# Mus musculus Sh3bgr, SH3 domain-binding glutamic acid-rich protein

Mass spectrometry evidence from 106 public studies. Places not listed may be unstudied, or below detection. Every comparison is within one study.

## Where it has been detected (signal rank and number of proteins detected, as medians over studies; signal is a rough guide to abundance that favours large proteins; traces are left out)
rectus femoris muscle	#200 of 2700 (1 study)
extensor digitorum longus muscle	#260 of 3400 (2 studies, 230 to 300)
muscle	#300 of 3500 (3 studies, 200 to 500)
tibialis anterior muscle	#230 of 1900 (4 studies, 200 to 520)
gastrocnemius muscle	#280 of 2700 (7 studies, 210 to 320)
muscle-tendon junction	#330 of 3400 (1 study)
quadriceps muscle	#320 of 3100 (3 studies, 240 to 380)
skeletal muscle	#320 of 3000 (18 studies, middle half 240 to 430)
soleus muscle	#380 of 3500 (8 studies, middle half 340 to 420)
triceps brachii muscle	#300 of 2000 (1 study)
skeletal muscle fibers	#330 of 1700 (2 studies, 330 to 340)
diaphragm	#650 of 6100 (1 study)
flexor digitorum brevis muscle	#370 of 1700 (1 study)
tendon	#570 of 3600 (1 study)
heart left ventricle	#570 of 2900 (7 studies, 300 to 1900)
heart infarct border zone	#610 of 2900 (1 study)
cardiac outflow tract	#980 of 6200 (1 study)
cardiomyocytes	#550 of 1800 (3 studies, 390 to 1200)
right ventricle	#920 of 4800 (4 studies, 770 to 990)
heart	#780 of 3400 (35 studies, middle half 650 to 1100)
left ventricle	#960 of 4800 (5 studies, 740 to 1100)
left atrium	#1200 of 5300 (2 studies, 1100 to 1300)
right atrium	#1400 of 5500 (2 studies, 1200 to 1600)
lens fiber cells	#1300 of 2400 (1 study)
thoracic aorta	#2500 of 7900 (1 study)
blood plasma	#1400 of 2400 (1 study)
aortic root	#1600 of 2400 (1 study)
aorta	#2200 of 4800 (1 study)
mammary xenograft tumor (Homo sapiens with Mus musculus)	#3000 of 8100 (1 study)
back skin	#2400 of 3600 (1 study)
colon	#2700 of 3900 (1 study)
neuroblastoma tumor	#4400 of 8200 (2 studies, 2400 to 6400)
cortical astrocytes	#4100 of 6500 (1 study)
embryonic fibroblasts	#5700 of 8800 (1 study)

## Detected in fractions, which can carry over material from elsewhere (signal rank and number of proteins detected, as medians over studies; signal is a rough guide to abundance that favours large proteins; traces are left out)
triceps brachii muscle, soluble fraction	#68 of 720 (1 study)
skeletal muscle, soluble fraction	#190 of 3100 (1 study)
skeletal muscle, insoluble fraction	#190 of 1800 (1 study)
skeletal muscle, cytosol	#230 of 1500 (1 study)
skeletal muscle, myofibrillar fraction	#230 of 1100 (1 study)

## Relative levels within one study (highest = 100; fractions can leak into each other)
skeletal muscle 100, heart 26, small intestine 1, bone marrow 1, down to large intestine 1

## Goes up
hepatocyte Tsc1 knockout with RagA GTP vs wild type, in livers of adult female mice after 24 h fasting: 2.3× (n=4)

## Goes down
T-cadherin siRNA vs control siRNA, in C2C12 mouse myotubes: 2.1× (n=4)
heterozygous Chchd10 mutant knock-in vs wild type, in heart tissue of mice: 1.4× (n=4)
cardiac-specific Cox10 knockout vs wild type, in heart of young mice: 1.6× (n=5)
Rbm20-R636Q homozygous (DCM) vs wild type, both given PBS, in hearts of mice: 1.4× (n=4)